# Rhodotorula toruloides RHTO_03109 (2-isopropylmalate synthase)

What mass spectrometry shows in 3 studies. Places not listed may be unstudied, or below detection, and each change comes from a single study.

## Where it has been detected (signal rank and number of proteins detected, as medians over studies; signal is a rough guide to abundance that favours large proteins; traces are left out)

  cultured cells — #170 of 2800 (3 studies, 140 to 180)

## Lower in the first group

  120 h stationary phase vs 48 h exponential phase — Rhodotorula toruloides cells grown on xylose in batch bioreactors — 1.7x (n=3)
  168 h late stationary phase vs 48 h exponential phase — Rhodotorula toruloides cells grown on xylose in batch bioreactors — 1.5x (n=3)